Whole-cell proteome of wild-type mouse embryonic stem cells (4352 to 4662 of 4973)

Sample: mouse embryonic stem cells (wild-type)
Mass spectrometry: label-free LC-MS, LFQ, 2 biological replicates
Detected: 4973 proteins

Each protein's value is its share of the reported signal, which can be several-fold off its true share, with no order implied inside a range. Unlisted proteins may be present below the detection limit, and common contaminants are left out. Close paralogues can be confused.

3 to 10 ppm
Asap1 – Arf-GAP with SH3 domain, ANK repeat and PH domain-containing protein 1
Bphl – Serine hydrolase BPHL
Cd63 – CD63 antigen
Cdkal1 – Threonylcarbamoyladenosine tRNA methylthiotransferase
Chm – Rab proteins geranylgeranyltransferase component A 1
Commd5 – COMM domain-containing protein 5
Coq5 – 2-methoxy-6-polyprenyl-1,4-benzoquinol methylase, mitochondrial
Ctnnal1 – Alpha-catulin
Dis3l2 – DIS3-like exonuclease 2
Dpp4 – Dipeptidyl peptidase 4
E9Q1I0
Fah – Fumarylacetoacetase
Gabpb1 – GA-binding protein subunit beta-1
Gtf2h3 – General transcription factor IIH subunit 3
Jam2 – Junctional adhesion molecule B
Lrch2 – Leucine-rich repeat and calponin homology domain-containing protein 2
Me1 – NADP-dependent malic enzyme
Med9 – Mediator of RNA polymerase II transcription subunit 9
Mif4gd – MIF4G domain-containing protein
Mitd1 – MIT domain-containing protein 1
Mreg – Melanoregulin
Msra – Mitochondrial peptide methionine sulfoxide reductase
Pggt1b – Geranylgeranyl transferase type-1 subunit beta
Plod1 – Procollagen-lysine,2-oxoglutarate 5-dioxygenase 1
Rcn2 – Reticulocalbin-2
Sdcbp – Syntenin-1
Slc12a4 – Solute carrier family 12 member 4
Stx17 – Syntaxin-17
Synrg – Synergin gamma
Sypl1 – Synaptophysin-like protein 1
Taf1 – Transcription initiation factor TFIID subunit 1
Tnrc6b – Trinucleotide repeat-containing gene 6B protein
Ufsp2 – Ufm1-specific protease 2
Uqcc2 – Ubiquinol-cytochrome c reductase complex assembly factor 2
Xrcc4 – DNA repair protein XRCC4
Znf143 – Zinc finger protein 143

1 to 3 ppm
1810030O07Rik – Uncharacterized protein CXorf38 homolog
Abl1 – Tyrosine-protein kinase ABL1
Adck1 – AarF domain-containing protein kinase 1
Aftph – Aftiphilin
Aggf1 – Angiogenic factor with G patch and FHA domains 1
Alg1 – Chitobiosyldiphosphodolichol beta-mannosyltransferase
Alms1 – Centrosome-associated protein ALMS1
Ano6 – Anoctamin-6
Ap1m2 – AP-1 complex subunit mu-2
Ap3s2 – AP-3 complex subunit sigma-2
Arfrp1 – ADP-ribosylation factor-related protein 1
Arhgap19 – Rho GTPase-activating protein 19
Arhgap32 – Rho GTPase-activating protein 32
Arid2 – AT-rich interactive domain-containing protein 2
Arid3a – AT-rich interactive domain-containing protein 3A
Arid4a – AT-rich interactive domain-containing protein 4A
Arid4b – AT-rich interactive domain-containing protein 4B
Arl1 – ADP-ribosylation factor-like protein 1
Arl2bp – ADP-ribosylation factor-like protein 2-binding protein
Arl6ip4 – ADP-ribosylation factor-like protein 6-interacting protein 4
Asb6 – Ankyrin repeat and SOCS box protein 6
Ascc1 – Activating signal cointegrator 1 complex subunit 1
Atp2c1 – Calcium-transporting ATPase type 2C member 1
Atp7a – Copper-transporting ATPase 1
Atxn7l3b – Ataxin-7-like protein 3B
Aven – Cell death regulator Aven
Bloc1s3 – Biogenesis of lysosome-related organelles complex 1 subunit 3
Bltp3b – Bridge-like lipid transfer protein family member 3B
Bnip3l – BCL2/adenovirus E1B 19 kDa protein-interacting protein 3-like
Bora – Protein aurora borealis
Braf – Serine/threonine-protein kinase B-raf
Brap – BRCA1-associated protein
Brca2 – Breast cancer type 2 susceptibility protein homolog
Bsdc1 – BSD domain-containing protein 1
Ca13 – Carbonic anhydrase 13
Cab39l – Calcium-binding protein 39-like
Cactin – Splicing factor Cactin
Casp7 – Caspase-7
Casp8ap2 – CASP8-associated protein 2
Ccdc134 – Coiled-coil domain-containing protein 134
Ccdc167 – Coiled-coil domain-containing protein 167
Ccdc88a – Girdin
Ccdc93 – Coiled-coil domain-containing protein 93
Ccnd1 – G1/S-specific cyclin-D1
Cd151 – CD151 antigen
Cdan1 – Codanin-1
Cdc45 – Cell division control protein 45 homolog
Cdk5rap1 – Mitochondrial tRNA methylthiotransferase CDK5RAP1
Cenph – Centromere protein H
Cenpt – Centromere protein T
Cep57 – Centrosomal protein of 57 kDa
Cep97 – Centrosomal protein of 97 kDa
Cfap298 – Cilia- and flagella-associated protein 298
Chd2 – Chromodomain-helicase-DNA-binding protein 2
Chka – Choline kinase alpha
Chmp4c – Charged multivesicular body protein 4c
Clspn – Claspin
Cluap1 – Clusterin-associated protein 1
Cnnm2/Cnnm4 – Metal transporter CNNM2
Cntrob – Centrobin
Commd4 – COMM domain-containing protein 4
Commd7 – COMM domain-containing protein 7
Csnk1g3 – Casein kinase I isoform gamma-3
Ctsl – Procathepsin L
Cyb5r4 – Cytochrome b5 reductase 4
Ddx19b – RNA helicase
Dgkh – Diacylglycerol kinase eta
Dguok – Deoxyguanosine kinase, mitochondrial
Dhx32 – Putative pre-mRNA-splicing factor ATP-dependent RNA helicase DHX32
Dhx35 – Probable ATP-dependent RNA helicase DHX35
Dhx40 – Probable ATP-dependent RNA helicase DHX40
Dot1l – Histone-lysine N-methyltransferase, H3 lysine-79 specific
Dpp9 – Dipeptidyl peptidase 9
Dpy19l1 – Protein C-mannosyl-transferase DPY19L1
Elovl1 – Very long chain fatty acid elongase 1
Endog – Endonuclease G, mitochondrial
Epc1 – Enhancer of polycomb homolog 1
Ephb3/Ephb1 – Ephrin type-B receptor 3
Ergic2 – Endoplasmic reticulum-Golgi intermediate compartment protein 2
Evi5 – Ecotropic viral integration site 5 protein
Fam118b – Protein FAM118B
Fam133b – Protein FAM133B
Fam193a – Protein FAM193A
Fam241b – Protein FAM241B
Flad1 – FAD synthase
Fn3krp – Ketosamine-3-kinase
Foxo3 – Forkhead box protein O3
Fryl – FRY like transcription coactivator
Gca – Grancalcin
Ggps1 – Geranylgeranyl pyrophosphate synthase
Git2 – ARF GTPase-activating protein GIT2
Gjb3 – Gap junction beta-3 protein
Gli2 – Zinc finger protein GLI2
Glrx2 – Glutaredoxin-2, mitochondrial
Gm2a – Ganglioside GM2 activator
Gmpr – GMP reductase 1
Gnai1 – Guanine nucleotide-binding protein G(i) subunit alpha-1
Gns – N-acetylglucosamine-6-sulfatase
Gon7 – EKC/KEOPS complex subunit GON7
Gopc – Golgi-associated PDZ and coiled-coil motif-containing protein
Gpatch11 – G patch domain-containing protein 11
Gstt2 – Glutathione S-transferase theta-2
Gtf2h2 – General transcription factor IIH subunit 2
Haus4 – HAUS augmin-like complex subunit 4
Hdac4 – Histone deacetylase 4
Hexim2 – Protein HEXIM2
Hmg20b – SWI/SNF-related matrix-associated actin-dependent regulator of chromatin subfamily E member 1-related
Hsdl1 – Inactive hydroxysteroid dehydrogenase-like protein 1
Ift20 – Intraflagellar transport protein 20 homolog
Ift81 – Intraflagellar transport protein 81 homolog
Inip – SOSS complex subunit C
Inpp5b – Type II inositol 1,4,5-trisphosphate 5-phosphatase
Ipo13 – Importin-13
Isca1 – Iron-sulfur cluster assembly 1 homolog, mitochondrial
Itsn2 – Intersectin-2
Kansl1 – KAT8 regulatory NSL complex subunit 1
Kbtbd11 – Kelch repeat and BTB domain-containing protein 11
Kbtbd8 – Kelch repeat and BTB domain-containing protein 8
Kdm2b – Lysine-specific demethylase 2B
Kif18a – Kinesin-like protein KIF18A
Kifc3 – Kinesin-like protein KIFC3
Klf13 – Krueppel-like factor 13
Klhdc3 – Kelch domain-containing protein 3
Lamb2 – Laminin subunit beta-2
Lcor – Ligand dependent nuclear receptor corepressor
Lemd2 – LEM domain-containing protein 2
Lnpep – Leucyl-cystinyl aminopeptidase
Lonp2 – Lon protease homolog 2, peroxisomal
Lrch1 – Leucine-rich repeat and calponin homology domain-containing protein 1
Lrrc8d – Volume-regulated anion channel subunit LRRC8D
Map3k4 – Mitogen-activated protein kinase kinase kinase 4
Mapk8/Mapk10 – Mitogen-activated protein kinase 8
Mapk9 – Mitogen-activated protein kinase 9
Mapkapk5 – MAP kinase-activated protein kinase 5
Mcee – Methylmalonyl-CoA epimerase, mitochondrial
Mcts2 – Malignant T-cell-amplified sequence 2
Mdk – Midkine
Med12 – Mediator of RNA polymerase II transcription subunit 12
Med16 – Mediator of RNA polymerase II transcription subunit 16
Med24 – Mediator of RNA polymerase II transcription subunit 24
Mettl14 – N(6)-adenosine-methyltransferase non-catalytic subunit METTL14
Mettl18 – Histidine protein methyltransferase 1 homolog
Mier2 – Mesoderm induction early response protein 2
Mllt1 – Btk-PH-domain binding protein
Mrgbp – MRG/MORF4L-binding protein
Msh3 – DNA mismatch repair protein Msh3
Mt1 – Metallothionein-1
Mtfr1 – Mitochondrial fission regulator 1
Myh14 – Myosin-14
Naa38 – N-alpha-acetyltransferase 38, NatC auxiliary subunit
Ncapg2 – Condensin-2 complex subunit G2
Ndor1 – NADPH-dependent diflavin oxidoreductase 1
Ndufaf5 – Arginine-hydroxylase NDUFAF5, mitochondrial
Ndufs6 – NADH dehydrogenase [ubiquinone] iron-sulfur protein 6, mitochondrial
Nedd4l – E3 ubiquitin-protein ligase NEDD4-like
Nf2 – Merlin
Ngfr – Tumor necrosis factor receptor superfamily member 16
Npepl1 – Probable aminopeptidase NPEPL1
Nt5dc1 – 5'-nucleotidase domain-containing protein 1
Numb – Protein numb homolog
Paat – ATPase PAAT
Pacsin3 – Protein kinase C and casein kinase II substrate protein 3
Padi2 – Protein-arginine deiminase type-2
Pan2 – PAN2-PAN3 deadenylation complex catalytic subunit Pan2
Papolg – Poly(A) polymerase gamma
Pars2 – Probable proline--tRNA ligase, mitochondrial
Pbx2 – Pre-B-cell leukemia transcription factor 2
Pdrg1 – p53 and DNA damage-regulated protein 1
Phyh – Phytanoyl-CoA dioxygenase, peroxisomal
Pibf1 – Progesterone immunomodulatory binding factor 1
Pik3cb – Phosphatidylinositol 4,5-bisphosphate 3-kinase catalytic subunit beta isoform
Pip5k1a/Pip5k1c – Phosphatidylinositol 4-phosphate 5-kinase type-1 alpha
Pitpnc1 – Cytoplasmic phosphatidylinositol transfer protein 1
Plcb4 – 1-phosphatidylinositol 4,5-bisphosphate phosphodiesterase
Plekha1 – Pleckstrin homology domain-containing family A member 1
Pnisr – Arginine/serine-rich protein PNISR
Polr1h – DNA-directed RNA polymerase I subunit RPA12
Polr2k – DNA-directed RNA polymerases I, II, and III subunit RPABC4
Ppp1r18 – Phostensin
Ppp1r1a – Protein phosphatase 1 regulatory subunit 1A
Ptdss2 – Phosphatidylserine synthase 2
Q8BGC1 – UPF0489 protein C5orf22 homolog
Qrsl1 – Glutamyl-tRNA(Gln) amidotransferase subunit A, mitochondrial
R3hdm1 – R3hdm1 protein
Rabgef1 – Rab5 GDP/GTP exchange factor
Rad54b – DNA repair and recombination protein RAD54B
Rbsn – Rabenosyn-5
Rc3h1 – Roquin-1
Rcc1l – RCC1-like G exchanging factor-like protein
Rdh13 – Retinol dehydrogenase 13
Rimoc1 – RAB7A-interacting MON1-CCZ1 complex subunit 1
Ripk3 – Receptor-interacting serine/threonine-protein kinase 3
Rlf – Rearranged L-myc fusion sequence
Rnf14 – E3 ubiquitin-protein ligase RNF14
Rpap2 – Putative RNA polymerase II subunit B1 CTD phosphatase Rpap2
Rsrc1 – Serine/Arginine-related protein 53
Rtn4ip1 – NAD(P)H oxidoreductase RTN4IP1, mitochondrial
Rxrb – Retinoic acid receptor RXR-beta
Scfd2 – Sec1 family domain-containing protein 2
Sdf2 – Stromal cell-derived factor 2
Sdhaf2 – Succinate dehydrogenase assembly factor 2, mitochondrial
Selenos – Selenoprotein S
Septin8 – Septin-8
Sestd1 – SEC14 domain and spectrin repeat-containing protein 1
Sh3bgrl2 – SH3 domain-binding glutamic acid-rich-like protein 2
Sh3d19 – SH3 domain-containing protein 19
Shprh – E3 ubiquitin-protein ligase SHPRH
Sik3 – Serine/threonine-protein kinase SIK3
Slc15a4 – Solute carrier family 15 member 4
Slc20a1 – Sodium-dependent phosphate transporter 1
Slc25a10 – Mitochondrial dicarboxylate carrier
Slc27a3 – Long-chain fatty acid transport protein 3
Slc30a1 – Proton-coupled zinc antiporter SLC30A1
Slc33a1 – Acetyl-coenzyme A transporter 1
Slc35e1 – Solute carrier family 35 member E1
Slc38a2 – Sodium-coupled neutral amino acid symporter 2
Smpd2 – Sphingomyelin phosphodiesterase 2
Spast – Spastin
Stam – Signal transducing adapter molecule 1
Stim1 – Stromal interaction molecule 1
Sufu – Suppressor of fused homolog
Syap1 – Synapse-associated protein 1
Syce1 – Synaptonemal complex central element protein 1
Synj2bp – Synaptojanin-2-binding protein
Szrd1 – SUZ RNA-binding domain-containing
Taf1a – TATA box-binding protein-associated factor RNA polymerase I subunit A
Tars3 – Threonine--tRNA ligase 2, cytoplasmic
Tax1bp1 – Tax1-binding protein 1 homolog
Tbc1d17 – TBC1 domain family member 17
Tbrg1 – Transforming growth factor beta regulator 1
Tcf12 – Transcription factor 12
Thnsl1 – Threonine synthase-like 1
Timm17a – Mitochondrial import inner membrane translocase subunit Tim17-A
Tinf2 – TERF1-interacting nuclear factor 2
Tjap1 – Tight junction-associated protein 1
Tlk1 – Serine/threonine-protein kinase tousled-like 1
Tmem131 – Transmembrane protein 131
Tnip1 – TNFAIP3-interacting protein 1
Tnrc6c – Trinucleotide repeat-containing gene 6C protein
Tprg1l – Tumor protein p63-regulated gene 1-like protein
Trmo – tRNA (adenine(37)-N6)-methyltransferase
Trnau1ap – tRNA selenocysteine 1-associated protein 1
Tsen54 – tRNA-splicing endonuclease subunit Sen54
Tspan13 – Tetraspanin-13
Tspan14 – Tetraspanin-14
Txnip – Thioredoxin-interacting protein
Tyw3 – tRNA wybutosine-synthesizing protein 3 homolog
Ubap1 – Ubiquitin-associated protein 1
Ube4a – Ubiquitin conjugation factor E4 A
Ufc1 – Ubiquitin-fold modifier-conjugating enzyme 1
Uros – Uroporphyrinogen-III synthase
Usp1 – Ubiquitin carboxyl-terminal hydrolase 1
Uxs1 – UDP-glucuronic acid decarboxylase 1
Vcf1 – VCP nuclear cofactor family member 1
Vcpkmt – Protein N-lysine methyltransferase METTL21D
Vma12 – Vacuolar ATPase assembly protein VMA12
Vps39 – Vam6/Vps39-like protein
Vrk3 – Serine/threonine-protein kinase VRK3
Vwa8 – von Willebrand factor A domain-containing protein 8
Wrap53 – Telomerase Cajal body protein 1
Xaf1 – XIAP-associated factor 1
Ypel5 – Protein yippee-like 5
Ythdc2 – 3'-5' RNA helicase YTHDC2
Zbtb21 – Zinc finger and BTB domain containing 21
Zc3h7b – Zinc finger CCCH type containing 7B
Zfand5 – AN1-type zinc finger protein 5
Zfp512b – Zinc finger protein 512B
Zfp989 – Zinc finger protein 989
Zic3/Zic4/Zic1/… – Zinc finger protein ZIC 3
Znf185 – Zinc finger protein 185
Znf277 – Zinc finger protein 277
Znf346 – Zinc finger protein 346
Znf511 – Zinc finger protein 511
Znf516 – Zinc finger protein 516
Znhit2 – Zinc finger HIT domain-containing protein 2